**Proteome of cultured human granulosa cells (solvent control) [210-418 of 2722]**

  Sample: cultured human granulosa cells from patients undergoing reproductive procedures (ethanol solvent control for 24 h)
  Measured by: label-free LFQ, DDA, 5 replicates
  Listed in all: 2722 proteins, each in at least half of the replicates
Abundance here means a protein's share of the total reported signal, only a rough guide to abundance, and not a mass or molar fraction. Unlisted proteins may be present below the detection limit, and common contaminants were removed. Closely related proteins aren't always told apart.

ALDOC: 0.095%; ANXA1: 0.095%; RPL5: 0.095%; HUWE1: 0.094%; CSTB: 0.094%; DHX9: 0.094%; PHB2: 0.093%; HADHB: 0.092%; PABPC1/PABPC3: 0.091%; HLA-B: 0.091%; RBMX: 0.091%; ACTR3: 0.09%; KRT18: 0.09%; VAPA: 0.089%; AHNAK: 0.089%.
KRT8: 0.089%; KRT19: 0.088%; ECH1: 0.088%; PLIN2: 0.087%; UQCRC2: 0.087%; HSD17B10: 0.086%; RPS12: 0.085%; NAMPT: 0.085%; RPS3: 0.085%; XRCC5: 0.085%; RNH1: 0.084%; APOE: 0.084%; HNRNPH1: 0.084%; G6PD: 0.084%; RPL13: 0.084%.
CAND1: 0.082%; CACNA2D1: 0.082%; S100A8: 0.08%; CCT6A: 0.079%; CSE1L: 0.079%; RPL10: 0.079%; MATR3: 0.078%; COPA: 0.078%; PPP2R1A: 0.077%; S100A13: 0.077%; PSMD11: 0.076%; ATP2B4: 0.076%; GALNT2: 0.076%; RPLP0/RPLP0P6: 0.075%; TMED10: 0.075%.
RPN2: 0.074%; FH: 0.074%; KPNB1: 0.074%; UQCRC1: 0.074%; ECHS1: 0.074%; CCT4: 0.073%; RPL18: 0.072%; ARHGDIA: 0.072%; DARS1: 0.07%; EIF5A/EIF5AL1: 0.07%; RPS20: 0.07%; AHCY: 0.07%; PSMD2: 0.07%; SORD: 0.069%; RPL15: 0.069%.
CD59: 0.069%; VAT1: 0.068%; PLOD1: 0.068%; RPS14: 0.068%; GLUD1/GLUD2: 0.068%; SOD1: 0.067%; MAP4: 0.067%; EPB41L2: 0.067%; UGGT1: 0.067%; ACSL4: 0.067%; RPS7: 0.066%; CAPZB: 0.065%; RPL27: 0.065%; RPL23A: 0.065%; IARS1: 0.065%.
MYH10: 0.065%; AIFM1: 0.064%; CMAS: 0.064%; RAB1B: 0.064%; SYNCRIP: 0.064%; HMGB1/HMGB1P1: 0.064%; SCP2: 0.064%; EIF3A: 0.064%; FDPS: 0.064%; RPL10A: 0.064%; LTA4H: 0.064%; RPLP1: 0.063%; LMAN1: 0.063%; ATP5PO: 0.063%; CTNNA1: 0.063%.
BCAP31: 0.063%; ETFA: 0.063%; DBI: 0.062%; NPEPPS: 0.062%; DLD: 0.062%; CCT7: 0.062%; ACAT1: 0.061%; EIF4G1: 0.061%; RPS2: 0.061%; HSPB1: 0.061%; FKBP4: 0.061%; RPL12: 0.061%; LMNB1: 0.06%; RPL27A: 0.06%; AP2B1: 0.06%.
PRKCA: 0.06%; RPS9: 0.059%; PPA1: 0.059%; H1-5: 0.059%; GSR: 0.059%; HNRNPF: 0.059%; RTN4: 0.058%; RPS6: 0.058%; ATP5F1C: 0.058%; DDX5: 0.058%; PSME1: 0.058%; SHMT2: 0.058%; P4HA1: 0.058%; S100A9: 0.058%; RPL17: 0.057%.
PDCD6IP: 0.057%; ARPC2: 0.057%; LRRC59: 0.057%; RPS18: 0.057%; DDX39B: 0.057%; ETFB: 0.056%; ARPC1B: 0.056%; TFRC: 0.056%; HLA-A: 0.056%; ALDH2: 0.056%; RPL8: 0.056%; RPL30: 0.056%; EIF2S3/EIF2S3B: 0.055%; RPS11: 0.055%; SLC25A5: 0.055%.
CTTN: 0.055%; COPG1: 0.054%; LARS1: 0.054%; APMAP: 0.054%; PSMC4: 0.054%; H3-7: 0.054%; DDB1: 0.054%; HSDL2: 0.053%; RPL32: 0.053%; BSG: 0.053%; KHSRP: 0.053%; S100A11: 0.052%; NOMO2/NOMO3: 0.052%; COX5A: 0.052%; RAB7A: 0.052%.
FABP5: 0.052%; USO1: 0.052%; ARF1: 0.052%; CAPZA1: 0.051%; FLNC: 0.051%; VARS1: 0.051%; PTBP1: 0.051%; RAB11B: 0.051%; PLS3: 0.051%; RPL14: 0.051%; OGDH: 0.051%; CTSA: 0.051%; S100A16: 0.051%; SEC31A: 0.05%; COPB2: 0.05%.
FHL2: 0.05%; PSMA6: 0.05%; ERP29: 0.05%; RHOA: 0.05%; TJP1: 0.05%; YBX1: 0.05%; MACROH2A1: 0.05%; COX4I1: 0.05%; ATP5PD: 0.049%; MARCKS: 0.049%; ATIC: 0.049%; PSMC2: 0.049%; TPM3: 0.049%; HSD17B12: 0.049%; ACTN1: 0.048%.
CNDP2: 0.048%; ITGA2: 0.048%; IPO5: 0.048%; TRIM28: 0.048%; HK2: 0.047%; PA2G4: 0.047%; IVD: 0.047%; ALDH9A1: 0.047%; KIF5B: 0.047%; RPS19: 0.047%; SET/SETSIP: 0.047%; FKBP10: 0.046%; C1QBP: 0.046%; JCAD: 0.046%; HSPH1: 0.046%.
YBX3: 0.045%; CYB5A: 0.045%; GLS: 0.045%; GLG1: 0.045%; SFXN3: 0.045%; YARS1: 0.045%; PSMA1: 0.045%; GNB2: 0.045%; SEC22B: 0.045%; RPL26: 0.045%; PFKP: 0.045%; SEPTIN9: 0.045%; SDHA: 0.045%; RAB6A: 0.044%.